== Os02g0830100 oligopeptidase A in Oryza sativa ==

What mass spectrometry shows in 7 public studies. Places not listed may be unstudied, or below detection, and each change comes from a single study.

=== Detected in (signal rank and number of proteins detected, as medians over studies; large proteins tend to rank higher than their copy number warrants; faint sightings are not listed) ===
  shoot (Oryza sativa with Rhizoctonia solani) [rank 420 of 4300 (1 study)]
  shoot [rank 430 of 4300 (1 study)]
  seedling [rank 480 of 4200 (1 study)]
  leaf [rank 650 of 7500 (5 studies, 150 to 5100)]
  seed [rank 790 of 6000 (1 study)]

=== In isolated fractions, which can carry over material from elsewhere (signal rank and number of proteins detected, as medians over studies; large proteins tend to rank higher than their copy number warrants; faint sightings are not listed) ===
  shoot, extracellular vesicles [rank 660 of 3900 (1 study)]
  shoot, extracellular vesicles (Oryza sativa with Rhizoctonia solani) [rank 620 of 3300 (1 study)]